**Polar metabolite changes in human MOLT16 leukemia cells treated with the copper chelator BCS**

MOLT16 T-cell acute lymphoblastic leukemia cells were grown for 6-8 days with 50 µM bathocuproinedisulfonic acid (BCS) or vehicle. BCS binds copper and lowers the copper available to cells. Copper is needed by cytochrome c oxidase, the terminal enzyme of the respiratory chain.

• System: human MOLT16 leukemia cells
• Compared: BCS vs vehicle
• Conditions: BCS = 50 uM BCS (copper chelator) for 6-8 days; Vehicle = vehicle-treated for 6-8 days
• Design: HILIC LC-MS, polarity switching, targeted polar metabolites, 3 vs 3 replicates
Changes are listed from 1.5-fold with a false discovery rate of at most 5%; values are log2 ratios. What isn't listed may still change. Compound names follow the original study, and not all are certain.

Of 57 compounds compared, 8 were higher and 9 lower in “BCS” than in “Vehicle”.

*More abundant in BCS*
• IMP; +4.4
• AICAR; +4.3
• Ribose 1-phosphate; +2.9
• Dihydroorotic acid; +2.0
• Sedoheptulose 7-phosphate; +1.6
• Fructose 1,6-bisphosphate; +1.4
• GMP; +1.2
• N-Acetylglutamic acid; +0.7

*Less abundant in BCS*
• Asparagine; -2.4
• UDP-GlcNAc; -1.5
• Acetyl-CoA; -1.0
• Adenine; -0.9
• Citric acid; -0.8
• NADPH; -0.7
• CAR 4:0; -0.7
• Phosphocreatine; -0.7
• Fumaric acid; -0.6

IMP and AICAR, both intermediates of de novo purine synthesis, rise about 20-fold, which points to disturbed purine metabolism. Dihydroorotate accumulates too; its oxidation by DHODH is coupled to the respiratory chain, so this fits impaired electron transport. Asparagine falls more than 5-fold, in line with reduced aspartate-derived synthesis when respiration is limited.